**Cavia porcellus CARS, tRNA-synt_1e domain-containing protein**

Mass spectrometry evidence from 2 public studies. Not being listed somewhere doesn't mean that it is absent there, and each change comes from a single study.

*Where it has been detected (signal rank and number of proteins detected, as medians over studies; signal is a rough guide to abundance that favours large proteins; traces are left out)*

retina — rank 1500 of 6600 (1 study)
sclera — rank 1700 of 6100 (1 study)
choroid — rank 2500 of 6700 (1 study)

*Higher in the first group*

aortic constriction plus isoproterenol heart failure vs sham control [left ventricle free wall of guinea pig hearts]: 1.6-fold (n=4)